## Mus musculus Atad3 (ATPase family AAA domain-containing protein 3)

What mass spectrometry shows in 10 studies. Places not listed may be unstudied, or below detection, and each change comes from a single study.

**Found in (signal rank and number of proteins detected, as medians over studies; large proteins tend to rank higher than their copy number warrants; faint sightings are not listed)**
* tendon; no. 640 of 2300 (1 study)
* dorsal root ganglion; no. 2100 of 8800 (2 studies, 1600 to 2700)
* paw skin; no. 2500 of 6900 (2 studies, 2500 to 2600)
* C2C12 myotubes; no. 1700 of 3100 (2 studies, 1300 to 2100)
* Pfa1 embryonic fibroblasts; no. 1700 of 2800 (1 study)
* sciatic nerve; no. 3100 of 7000 (3 studies, 2900 to 3600)

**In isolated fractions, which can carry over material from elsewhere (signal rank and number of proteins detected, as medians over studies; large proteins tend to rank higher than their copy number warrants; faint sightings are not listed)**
* liver, mitochondria; no. 420 of 2200 (1 study)

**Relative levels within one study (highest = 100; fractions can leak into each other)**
* dorsal spinal cord 100, dorsal root ganglion 72, paw skin 70, sciatic nerve 42

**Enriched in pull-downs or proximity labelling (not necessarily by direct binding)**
* RACK2 pull-down vs beads without RACK2, in pull-downs with avidin beads from mouse liver lysate: 3× (n=2)